Homo sapiens B3KQF5 cDNA FLJ90381 fis, clone NT2RP2005035, highly similar to Calumenin

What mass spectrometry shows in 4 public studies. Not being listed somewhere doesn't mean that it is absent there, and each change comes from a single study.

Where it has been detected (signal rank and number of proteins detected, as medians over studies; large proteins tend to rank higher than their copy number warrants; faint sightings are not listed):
coronary artery smooth muscle cells [#160 of 3600 (2 studies, 61 to 250)]
T2 cells [#720 of 4700 (1 study)]

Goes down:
interferon gamma (M1 polarisation) vs M-CSF-only control, in surface proteins of human monocyte-derived macrophages differentiated in culture from CD14+ blood monocytes: 2-fold (n=2)